**5-keto-4-deoxy-D-glucarate aldolase (garL), Escherichia coli**

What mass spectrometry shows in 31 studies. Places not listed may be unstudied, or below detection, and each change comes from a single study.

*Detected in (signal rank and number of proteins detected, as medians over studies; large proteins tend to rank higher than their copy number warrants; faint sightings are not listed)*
  biofilm; no. 770 of 2400 (1 study)
  cultured cells; no. 1000 of 2100 (25 studies, middle half 870 to 1200)
  cultured cells (Escherichia coli with Escherichia phage hildybeyeler); no. 1300 of 2400 (1 study)
  biofilm (Proteus mirabilis with Escherichia coli); no. 3100 of 5300 (1 study)
  biofilm (Proteus mirabilis with Escherichia coli with Enterococcus faecalis); no. 3300 of 5700 (1 study)

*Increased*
  Escherichia coli BW25113 cultures carrying the pMW118 vector | ssrA deletion vs wild type, both with pMW118 vector | 1.7x (n=3)
  Escherichia coli clinical strain MS14384 cells | human serum vs RPMI medium, 2 h | 1.7x (n=6)

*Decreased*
  uropathogenic Escherichia coli CFT073 cells grown in MOPS glucose minimal medium | aerobic vs anaerobic growth, wild type | 2.3x (n=3)
  Escherichia coli K-12 cells growing in LB | 90 min outgrowth vs stationary phase (0 min) | 8.8x (n=2)
  Escherichia coli K-12 MG1655 cells grown in Gutnick minimal medium and nitrogen-starved for 24 h | sdsR deletion vs wild type | 1.5x (n=3)
  Escherichia coli ATCC 25922 grown to early stationary phase in Mueller-Hinton broth | nitroxoline-resistant mutant M1 vs wild type | 2.1x (n=4)
  Escherichia coli ATCC 25922 grown to early stationary phase in Mueller-Hinton broth | nitroxoline-resistant mutant M7 vs wild type | 2.1x (n=4)
  Escherichia coli ATCC 25922 grown to early stationary phase in Mueller-Hinton broth | nitroxoline-resistant mutant M10 vs wild type | 1.8x (n=4)
  Escherichia coli ATCC 25922 cells grown in LB to early stationary phase | corramycin (0.125x MIC) vs DMSO | 2.2x (n=4)
  Escherichia coli BW25113 cells grown in Mueller Hinton broth, exponential phase | tolC ybjP double deletion vs wild type, exponential phase | 1.8x (n=3)